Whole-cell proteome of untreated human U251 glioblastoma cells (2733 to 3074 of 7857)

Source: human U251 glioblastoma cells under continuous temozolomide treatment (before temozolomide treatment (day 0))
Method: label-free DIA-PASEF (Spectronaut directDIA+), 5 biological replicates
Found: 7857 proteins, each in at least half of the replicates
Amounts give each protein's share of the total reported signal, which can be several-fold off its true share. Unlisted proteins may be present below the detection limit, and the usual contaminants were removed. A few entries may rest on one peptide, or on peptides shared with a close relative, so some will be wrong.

rank	gene	protein	abundance (ppm)	detected in
2733	LRRFIP2	Leucine-rich repeat flightless-interacting protein 2	45	5/5
2734	NOC4L	Nucleolar complex protein 4 homolog	45	5/5
2735	TMEM201	Transmembrane protein 201	45	5/5
2736	EMC7	Endoplasmic reticulum membrane protein complex subunit 7	45	5/5
2737	IVNS1ABP	Influenza virus NS1A-binding protein	45	5/5
2738	CUTC	Copper homeostasis protein cutC homolog	45	5/5
2739	POLR2C	DNA-directed RNA polymerase II subunit RPB3	45	5/5
2740	JUND	Transcription factor JunD	45	5/5
2741	GPHN	Gephyrin	45	5/5
2742	STAM2	Signal transducing adapter molecule 2	45	5/5
2743	NOP53	Ribosome biogenesis protein NOP53	45	5/5
2744	CERS6	Ceramide synthase 6	44	5/5
2745	PICALM	Phosphatidylinositol-binding clathrin assembly protein	44	5/5
2746	Q6ZSR9	Uncharacterized protein FLJ45252	44	5/5
2747	CLEC2B	C-type lectin domain family 2 member B	44	5/5
2748	HMGN3	High mobility group nucleosome-binding domain-containing protein 3	44	5/5
2749	FARP1	FERM, ARHGEF and pleckstrin domain-containing protein 1	44	5/5
2750	MRPS31	Small ribosomal subunit protein mS31	44	5/5
2751	SPC24	Kinetochore protein Spc24	44	5/5
2752	MFAP1	Microfibrillar-associated protein 1	44	5/5
2753	MRPS30	Large ribosomal subunit protein mL65	44	5/5
2754	KNSTRN	Small kinetochore-associated protein	44	5/5
2755	IDI1	Isopentenyl-diphosphate Delta-isomerase 1	44	5/5
2756	ZCCHC13	Zinc finger CCHC domain-containing protein 13	44	5/5
2757	NXT1	NTF2-related export protein 1	44	5/5
2758	TMEM43	Transmembrane protein 43	44	5/5
2759	ASB1	Ankyrin repeat and SOCS box protein 1	44	5/5
2760	CHMP4A	Charged multivesicular body protein 4a	44	5/5
2761	ECD	Protein ecdysoneless homolog	44	5/5
2762	SNX27	Sorting nexin-27	44	5/5
2763	ANKHD1	Ankyrin repeat and KH domain-containing protein 1	44	5/5
2764	HEBP1	Heme-binding protein 1	44	5/5
2765	GAK	Cyclin-G-associated kinase	44	5/5
2766	ASH2L	Set1/Ash2 histone methyltransferase complex subunit ASH2	44	5/5
2767	DHX36	ATP-dependent DNA/RNA helicase DHX36	44	5/5
2768	UROD	Uroporphyrinogen decarboxylase	44	5/5
2769	NME7	Nucleoside diphosphate kinase homolog 7	44	5/5
2770	ARIH1	E3 ubiquitin-protein ligase ARIH1	44	5/5
2771	RPS19BP1	Active regulator of SIRT1	44	5/5
2772	MARCKSL1	MARCKS-related protein	44	5/5
2773	PRKCA	Protein kinase C alpha type	44	5/5
2774	RNF214	RING finger protein 214	44	5/5
2775	PSME3IP1	PSME3-interacting protein	44	5/5
2776	GRIPAP1	GRIP1-associated protein 1	44	5/5
2777	DYNLRB1	Dynein light chain roadblock-type 1	44	5/5
2778	ACP2	Lysosomal acid phosphatase	44	5/5
2779	TEDC1	Tubulin epsilon and delta complex protein 1	44	5/5
2780	SLC16A1	Monocarboxylate transporter 1	44	5/5
2781	TBC1D9B	TBC1 domain family member 9B	44	5/5
2782	HABP2	Factor VII-activating protease	44	5/5
2783	AKR7L	Aflatoxin B1 aldehyde reductase member 4	43	5/5
2784	CDC42BPA	Serine/threonine-protein kinase MRCK alpha	43	5/5
2785	S100A10	Protein S100-A10	43	5/5
2786	FHOD1	FH1/FH2 domain-containing protein 1	43	5/5
2787	CDC34	Ubiquitin-conjugating enzyme E2 R1	43	5/5
2788	ASL	Argininosuccinate lyase	43	5/5
2789	ATP6V1C1	V-type proton ATPase subunit C 1	43	5/5
2790	FIP1L1	Pre-mRNA 3'-end-processing factor FIP1	43	5/5
2791	DHODH	Dihydroorotate dehydrogenase (quinone), mitochondrial	43	5/5
2792	PPP1R9B	Neurabin-2	43	5/5
2793	CLIP1	CAP-Gly domain-containing linker protein 1	43	5/5
2794	MRI1	Methylthioribose-1-phosphate isomerase	43	5/5
2795	BPNT1	3'(2'),5'-bisphosphate nucleotidase 1	43	5/5
2796	KLHDC4	Kelch domain-containing protein 4	43	5/5
2797	ABTB2	Ankyrin repeat and BTB/POZ domain-containing protein 2	43	5/5
2798	PLK1	Serine/threonine-protein kinase PLK1	43	5/5
2799	COPE	Coatomer subunit epsilon	43	5/5
2800	PWP1	Periodic tryptophan protein 1 homolog	43	5/5
2801	PHAX	Phosphorylated adapter RNA export protein	43	5/5
2802	FAM162A	Protein FAM162A	43	5/5
2803	WTAP	Pre-mRNA-splicing regulator WTAP	43	5/5
2804	PPP2R5E	Serine/threonine-protein phosphatase 2A 56 kDa regulatory subunit epsilon isoform	43	5/5
2805	VPS33A	Vacuolar protein sorting-associated protein 33A	43	5/5
2806	UQCC3	Ubiquinol-cytochrome-c reductase complex assembly factor 3	43	5/5
2807	ERMP1	Endoplasmic reticulum metallopeptidase 1	43	5/5
2808	SAP130	Histone deacetylase complex subunit SAP130	43	5/5
2809	RTCA	RNA 3'-terminal phosphate cyclase	43	5/5
2810	EHMT2	Histone-lysine N-methyltransferase EHMT2	43	5/5
2811	DDX47	Probable ATP-dependent RNA helicase DDX47	43	5/5
2812	LEO1	RNA polymerase-associated protein LEO1	43	5/5
2813	PALM2AKAP2	PALM2-AKAP2 fusion protein	43	5/5
2814	MRPL58	Large ribosomal subunit protein mL62	43	5/5
2815	LAS1L	Ribosomal biogenesis protein LAS1L	43	5/5
2816	SMIM20	Small integral membrane protein 20	43	5/5
2817	WDR55	WD repeat-containing protein 55	42	5/5
2818	PHPT1	14 kDa phosphohistidine phosphatase	42	5/5
2819	POLR1D	DNA-directed RNA polymerases I and III subunit RPAC2	42	5/5
2820	MRPL16	Large ribosomal subunit protein uL16m	42	5/5
2821	HACD2	Very-long-chain (3R)-3-hydroxyacyl-CoA dehydratase 2	42	5/5
2822	BRAT1	Integrator complex assembly factor BRAT1	42	5/5
2823	MRPL3	Large ribosomal subunit protein uL3m	42	5/5
2824	GMPR	GMP reductase 1	42	5/5
2825	CIAO1	Probable cytosolic iron-sulfur protein assembly protein CIAO1	42	5/5
2826	CWC27	Spliceosome-associated protein CWC27 homolog	42	5/5
2827	MRPL27	Large ribosomal subunit protein bL27m	42	5/5
2828	CBS	Cystathionine beta-synthase	42	5/5
2829	ASCC3	Activating signal cointegrator 1 complex subunit 3	42	5/5
2830	SV2A	Synaptic vesicle glycoprotein 2A	42	5/5
2831	DHX57	Putative ATP-dependent RNA helicase DHX57	42	5/5
2832	AGRN	Agrin	42	5/5
2833	CHAF1B	Chromatin assembly factor 1 subunit B	42	5/5
2834	ADA	Adenosine deaminase	42	5/5
2835	RABEPK	Rab9 effector protein with kelch motifs	42	5/5
2836	S100A11	Protein S100-A11	42	5/5
2837	RAB3GAP2	Rab3 GTPase-activating protein non-catalytic subunit	42	5/5
2838	CCNB1	G2/mitotic-specific cyclin-B1	42	5/5
2839	SRA1	Steroid receptor RNA activator 1	42	5/5
2840	TMT1B	Thiol S-methyltransferase TMT1B	42	5/5
2841	ZMYM3	Zinc finger MYM-type protein 3	42	5/5
2842	TRIP4	Activating signal cointegrator 1	42	5/5
2843	BRK1	Protein BRICK1	42	5/5
2844	AIRIM	AFG2-interacting ribosome maturation factor	42	5/5
2845	SRPK2	SRSF protein kinase 2	42	5/5
2846	CENPF	Centromere protein F	42	5/5
2847	BPNT2	Golgi-resident adenosine 3',5'-bisphosphate 3'-phosphatase	42	5/5
2848	USP47	Ubiquitin carboxyl-terminal hydrolase 47	42	5/5
2849	PPP4R1	Serine/threonine-protein phosphatase 4 regulatory subunit 1	42	5/5
2850	NECAP2	Adaptin ear-binding coat-associated protein 2	42	5/5
2851	IPO8	Importin-8	42	5/5
2852	DDX50	ATP-dependent RNA helicase DDX50	42	5/5
2853	TELO2	Telomere length regulation protein TEL2 homolog	42	5/5
2854	SCRN3	Secernin-3	42	5/5
2855	TMEM9	Proton-transporting V-type ATPase complex assembly regulator TMEM9	42	5/5
2856	VPS4B	Vacuolar protein sorting-associated protein 4B	42	5/5
2857	LRSAM1	E3 ubiquitin-protein ligase LRSAM1	42	5/5
2858	EXOC3	Exocyst complex component 3	42	5/5
2859	BCL7A	B-cell CLL/lymphoma 7 protein family member A	42	5/5
2860	DPM3	Dolichol-phosphate mannosyltransferase subunit 3	42	5/5
2861	NCAPG2	Condensin-2 complex subunit G2	42	5/5
2862	RCL1	RNA 3'-terminal phosphate cyclase-like protein	42	5/5
2863	CDCA7L	Cell division cycle-associated 7-like protein	42	5/5
2864	MOXD1	DBH-like monooxygenase protein 1	42	5/5
2865	TACC3	Transforming acidic coiled-coil-containing protein 3	42	5/5
2866	NDUFAF4	NADH dehydrogenase [ubiquinone] 1 alpha subcomplex assembly factor 4	42	5/5
2867	UCKL1	Uridine-cytidine kinase-like 1	42	5/5
2868	PPIL4	Peptidyl-prolyl cis-trans isomerase-like 4	42	5/5
2869	GRPEL2	GrpE protein homolog 2, mitochondrial	42	5/5
2870	TOR1AIP1	Torsin-1A-interacting protein 1	42	5/5
2871	USP48	Ubiquitin carboxyl-terminal hydrolase 48	42	5/5
2872	COG4	Conserved oligomeric Golgi complex subunit 4	42	5/5
2873	FRG1	Protein FRG1	41	5/5
2874	SURF6	Surfeit locus protein 6	41	5/5
2875	TXLNG	Gamma-taxilin	41	5/5
2876	COMMD7	COMM domain-containing protein 7	41	5/5
2877	KCT2	Keratinocyte-associated transmembrane protein 2	41	5/5
2878	KATNB1	Katanin p80 WD40 repeat-containing subunit B1	41	5/5
2879	POGLUT2	Protein O-glucosyltransferase 2	41	5/5
2880	LARP4B	La-related protein 4B	41	5/5
2881	NDUFA7	NADH dehydrogenase [ubiquinone] 1 alpha subcomplex subunit 7	41	5/5
2882	ATG12	Ubiquitin-like protein ATG12	41	5/5
2883	JADE2	E3 ubiquitin-protein ligase Jade-2	41	5/5
2884	TRIP10	Cdc42-interacting protein 4	41	5/5
2885	NOA1	Nitric oxide-associated protein 1	41	5/5
2886	PTP4A1	Protein tyrosine phosphatase type IVA 1	41	5/5
2887	DUS3L	tRNA-dihydrouridine(47) synthase [NAD(P)(+)]-like	41	5/5
2888	UTP3	Something about silencing protein 10	41	5/5
2889	MTCL2	Microtubule cross-linking factor 2	41	5/5
2890	PCNX4	Pecanex-like protein 4	41	5/5
2891	HEXA	Beta-hexosaminidase subunit alpha	41	5/5
2892	ALG8	Dolichyl pyrophosphate Glc1Man9GlcNAc2 alpha-1,3-glucosyltransferase	41	5/5
2893	SYNE2	Nesprin-2	41	5/5
2894	ZHX1-C8orf76/C8orf76	Zinc fingers and homeoboxes protein 1, isoform 2	41	5/5
2895	GNL3L	Guanine nucleotide-binding protein-like 3-like protein	41	5/5
2896	NUDT19	Acyl-coenzyme A diphosphatase NUDT19	41	5/5
2897	WASL	Actin nucleation-promoting factor WASL	41	5/5
2898	RBM12B	RNA-binding protein 12B	41	5/5
2899	RBM27	RNA-binding protein 27	41	5/5
2900	PTPN14	Tyrosine-protein phosphatase non-receptor type 14	41	5/5
2901	SERINC1	Serine incorporator 1	41	5/5
2902	NEK9	Serine/threonine-protein kinase Nek9	41	5/5
2903	EMC4	ER membrane protein complex subunit 4	41	5/5
2904	ABCF3	ATP-binding cassette sub-family F member 3	41	5/5
2905	NUP188	Nucleoporin NUP188	41	5/5
2906	YTHDC1	YTH domain-containing protein 1	41	5/5
2907	GK	Glycerol kinase	41	5/5
2908	SLC4A7	Sodium bicarbonate cotransporter 3	41	5/5
2909	WASHC2A	WASH complex subunit 2A	41	5/5
2910	PRPSAP1	Phosphoribosyl pyrophosphate synthase-associated protein 1	41	5/5
2911	EED	Polycomb protein EED	41	5/5
2912	STK3	Serine/threonine-protein kinase 3	41	5/5
2913	LPP	Lipoma-preferred partner	41	5/5
2914	MYO6	Unconventional myosin-VI	41	5/5
2915	MBNL2	Muscleblind-like protein 2	41	5/5
2916	GOLIM4	Golgi integral membrane protein 4	41	5/5
2917	OSBPL8	Oxysterol-binding protein-related protein 8	41	5/5
2918	MET	Hepatocyte growth factor receptor	41	5/5
2919	MICALL1	MICAL-like protein 1	41	5/5
2920	TMX2	Thioredoxin-related transmembrane protein 2	41	5/5
2921	POLRMT	DNA-directed RNA polymerase, mitochondrial	41	5/5
2922	INPPL1	Phosphatidylinositol 3,4,5-trisphosphate 5-phosphatase 2	41	5/5
2923	EPDR1	Mammalian ependymin-related protein 1	40	5/5
2924	PGRMC2	Membrane-associated progesterone receptor component 2	40	5/5
2925	SYMPK	Symplekin	40	5/5
2926	CEBPZ	CCAAT/enhancer-binding protein zeta	40	5/5
2927	UFC1	Ubiquitin-fold modifier-conjugating enzyme 1	40	5/5
2928	ELP6	Elongator complex protein 6	40	5/5
2929	TMEM100	Transmembrane protein 100	40	5/5
2930	COPS7B	COP9 signalosome complex subunit 7b	40	5/5
2931	GOPC	Golgi-associated PDZ and coiled-coil motif-containing protein	40	5/5
2932	ARFIP1	Arfaptin-1	40	5/5
2933	ANXA13	Annexin A13	40	4/5
2934	ADO	2-aminoethanethiol dioxygenase	40	5/5
2935	CXCL14	C-X-C motif chemokine 14	40	5/5
2936	WDR59	GATOR2 complex protein WDR59	40	5/5
2937	KIF23	Kinesin-like protein KIF23	40	5/5
2938	SSNA1	Microtubule nucleation factor SSNA1	40	5/5
2939	PACSIN3	Protein kinase C and casein kinase substrate in neurons protein 3	40	5/5
2940	FN3K	Fructosamine-3-kinase	40	5/5
2941	NCK2	Cytoplasmic protein NCK2	40	5/5
2942	NIP7	60S ribosome subunit biogenesis protein NIP7 homolog	40	5/5
2943	TUBGCP2	Gamma-tubulin complex component 2	40	5/5
2944	KIF1B	Kinesin-like protein KIF1B	40	5/5
2945	TCF25	Ribosome quality control complex subunit TCF25	40	5/5
2946	KANK2	KN motif and ankyrin repeat domain-containing protein 2	40	5/5
2947	LCMT1	Leucine carboxyl methyltransferase 1	40	5/5
2948	EPB41	Protein 4.1	40	5/5
2949	AGA	N(4)-(beta-N-acetylglucosaminyl)-L-asparaginase	40	5/5
2950	C11orf68	UPF0696 protein C11orf68	40	5/5
2951	RGS20	Regulator of G-protein signaling 20	40	5/5
2952	COL4A2	Collagen alpha-2(IV) chain	40	5/5
2953	USP15	Ubiquitin carboxyl-terminal hydrolase 15	40	5/5
2954	LRIG1	Leucine-rich repeats and immunoglobulin-like domains protein 1	40	5/5
2955	JMJD6	Bifunctional arginine demethylase and lysyl-hydroxylase JMJD6	40	5/5
2956	EFL1	Elongation factor-like GTPase 1	40	5/5
2957	RPL36A	Large ribosomal subunit protein eL42	40	5/5
2958	SEC14L2	SEC14-like protein 2	40	5/5
2959	WASHC5	WASH complex subunit 5	39	5/5
2960	NR2C2AP	Nuclear receptor 2C2-associated protein	39	5/5
2961	YY1	Transcriptional repressor protein YY1	39	5/5
2962	HIF1AN	Hypoxia-inducible factor 1-alpha inhibitor	39	5/5
2963	ASPM	Abnormal spindle-like microcephaly-associated protein	39	5/5
2964	PEX6	Peroxisomal ATPase PEX6	39	5/5
2965	ZPR1	Zinc finger protein ZPR1	39	5/5
2966	WRAP53	Telomerase Cajal body protein 1	39	5/5
2967	PIH1D1	PIH1 domain-containing protein 1	39	5/5
2968	UBXN6	UBX domain-containing protein 6	39	5/5
2969	IFI16	Gamma-interferon-inducible protein 16	39	5/5
2970	ZNF593	Zinc finger protein 593	39	5/5
2971	FOXRED1	FAD-dependent oxidoreductase domain-containing protein 1	39	5/5
2972	MAD1L1	Mitotic spindle assembly checkpoint protein MAD1	39	5/5
2973	FOXK2	Forkhead box protein K2	39	5/5
2974	NHP2	H/ACA ribonucleoprotein complex subunit 2	39	5/5
2975	ACOT8	Acyl-coenzyme A thioesterase 8	39	5/5
2976	DPP7	Dipeptidyl peptidase 2	39	5/5
2977	GNL1	Guanine nucleotide-binding protein-like 1	39	5/5
2978	IRF2BPL	Probable E3 ubiquitin-protein ligase IRF2BPL	39	5/5
2979	URB2	Unhealthy ribosome biogenesis protein 2 homolog	39	5/5
2980	POMK	Protein O-mannose kinase	39	5/5
2981	BLOC1S1	Biogenesis of lysosome-related organelles complex 1 subunit 1	39	5/5
2982	RNF213	E3 ubiquitin-protein ligase RNF213	39	5/5
2983	CHAF1A	Chromatin assembly factor 1 subunit A	39	5/5
2984	PFDN5	Prefoldin subunit 5	39	5/5
2985	RUNX2	Runt-related transcription factor 2	39	5/5
2986	SMNDC1	Survival of motor neuron-related-splicing factor 30	39	5/5
2987	KHK	Ketohexokinase	39	5/5
2988	CENPP	Centromere protein P	39	5/5
2989	AK4	Adenylate kinase 4, mitochondrial	39	5/5
2990	YTHDF3	YTH domain-containing family protein 3	39	5/5
2991	WWTR1	WW domain-containing transcription regulator protein 1	39	5/5
2992	REEP5	Receptor expression-enhancing protein 5	39	5/5
2993	GINS2	DNA replication complex GINS protein PSF2	39	5/5
2994	AKAP1	A-kinase anchor protein 1, mitochondrial	39	5/5
2995	CDH4	Cadherin-4	39	5/5
2996	CORO1A	Coronin-1A	39	5/5
2997	STX8	Syntaxin-8	39	5/5
2998	NDUFB9	NADH dehydrogenase [ubiquinone] 1 beta subcomplex subunit 9	39	5/5
2999	ACTR10	Actin-related protein 10	39	5/5
3000	IKBKG	NF-kappa-B essential modulator	39	5/5
3001	PPP4R2	Serine/threonine-protein phosphatase 4 regulatory subunit 2	39	5/5
3002	NUBP1	Cytosolic Fe-S cluster assembly factor NUBP1	39	5/5
3003	BABAM2	BRISC and BRCA1-A complex member 2	39	5/5
3004	YIPF5	Protein YIPF5	39	5/5
3005	MTX1	Metaxin-1	39	5/5
3006	TACC1	Transforming acidic coiled-coil-containing protein 1	38	5/5
3007	EPN1	Epsin-1	38	5/5
3008	UBR1	E3 ubiquitin-protein ligase UBR1	38	5/5
3009	SLIT1	Slit homolog 1 protein	38	5/5
3010	SELENOT	Thioredoxin reductase-like selenoprotein T	38	5/5
3011	TMEM179B	Transmembrane protein 179B	38	5/5
3012	KIF13B	Kinesin-like protein KIF13B	38	5/5
3013	PPP1R8	Nuclear inhibitor of protein phosphatase 1	38	5/5
3014	DPY30	Protein dpy-30 homolog	38	5/5
3015	ACBD3	Golgi resident protein GCP60	38	5/5
3016	RTN3	Reticulon-3	38	5/5
3017	CRYZL1	Quinone oxidoreductase-like protein 1	38	5/5
3018	RPA3	Replication protein A 14 kDa subunit	38	5/5
3019	CCNK	Cyclin-K	38	5/5
3020	NAT1	Arylamine N-acetyltransferase 1	38	5/5
3021	ATP5MF	ATP synthase F(0) complex subunit f, mitochondrial	38	5/5
3022	AMPH	Amphiphysin	38	5/5
3023	CBX5	Chromobox protein homolog 5	38	5/5
3024	BCL10	B-cell lymphoma/leukemia 10	38	5/5
3025	TAB1	TGF-beta-activated kinase 1 and MAP3K7-binding protein 1	38	5/5
3026	GCLC	Glutamate--cysteine ligase catalytic subunit	38	5/5
3027	GEMIN6	Gem-associated protein 6	38	5/5
3028	DDX54	ATP-dependent RNA helicase DDX54	38	5/5
3029	EXOC8	Exocyst complex component 8	38	5/5
3030	RBBP6	E3 ubiquitin-protein ligase RBBP6	38	5/5
3031	RBM5	RNA-binding protein 5	38	5/5
3032	NAA25	N-alpha-acetyltransferase 25, NatB auxiliary subunit	38	5/5
3033	NUDCD3	NudC domain-containing protein 3	38	5/5
3034	EFR3A	Protein EFR3 homolog A	38	5/5
3035	NCBP3	Nuclear cap-binding protein subunit 3	38	5/5
3036	RAD1	Cell cycle checkpoint protein RAD1	38	5/5
3037	MAVS	Mitochondrial antiviral-signaling protein	38	5/5
3038	AGPAT5	1-acyl-sn-glycerol-3-phosphate acyltransferase epsilon	38	5/5
3039	ARID1A	AT-rich interactive domain-containing protein 1A	38	5/5
3040	MCU	Calcium uniporter protein, mitochondrial	38	5/5
3041	CDC40	Pre-mRNA-processing factor 17	38	5/5
3042	BRD3	Bromodomain-containing protein 3	38	5/5
3043	PIP5K1A	Phosphatidylinositol 4-phosphate 5-kinase type-1 alpha	38	5/5
3044	CHD1L	Chromodomain-helicase-DNA-binding protein 1-like	38	5/5
3045	DHX29	ATP-dependent RNA helicase DHX29	38	5/5
3046	UBE2L6	Ubiquitin/ISG15-conjugating enzyme E2 L6	38	5/5
3047	TBC1D23	TBC1 domain family member 23	38	5/5
3048	SORBS3	Vinexin	38	5/5
3049	TRMT1	tRNA (guanine(26)-N(2))-dimethyltransferase	38	5/5
3050	OR2T6	Olfactory receptor 2T6	38	5/5
3051	SNAPIN	SNARE-associated protein Snapin	38	5/5
3052	DDX49	Probable ATP-dependent RNA helicase DDX49	38	5/5
3053	POFUT1	GDP-fucose protein O-fucosyltransferase 1	38	5/5
3054	RABGAP1	Rab GTPase-activating protein 1	38	5/5
3055	PPAN	Suppressor of SWI4 1 homolog	38	5/5
3056	STRN4	Striatin-4	38	5/5
3057	VWA8	von Willebrand factor A domain-containing protein 8	38	5/5
3058	PRIM1	DNA primase small subunit	38	5/5
3059	DDI2	Protein DDI1 homolog 2	38	5/5
3060	BAG5	BAG family molecular chaperone regulator 5	38	5/5
3061	TRRAP	Transformation/transcription domain-associated protein	38	5/5
3062	ARL13B	ADP-ribosylation factor-like protein 13B	38	5/5
3063	ACAP2	Arf-GAP with coiled-coil, ANK repeat and PH domain-containing protein 2	38	5/5
3064	PPIG	Peptidyl-prolyl cis-trans isomerase G	38	5/5
3065	SLC7A1	High affinity cationic amino acid transporter 1	37	5/5
3066	CUL5	Cullin-5	37	5/5
3067	ZC3H7B	Zinc finger CCCH domain-containing protein 7B	37	5/5
3068	SRPRA	Signal recognition particle receptor subunit alpha	37	5/5
3069	RPL36AL	Ribosomal protein eL42-like	37	5/5
3070	HECTD1	E3 ubiquitin-protein ligase HECTD1	37	5/5
3071	TSC22D1	TSC22 domain family protein 1	37	5/5
3072	TAOK1	Serine/threonine-protein kinase TAO1	37	5/5
3073	DCP2	m7GpppN-mRNA hydrolase	37	5/5
3074	PTPRK	Receptor-type tyrosine-protein phosphatase kappa	37	5/5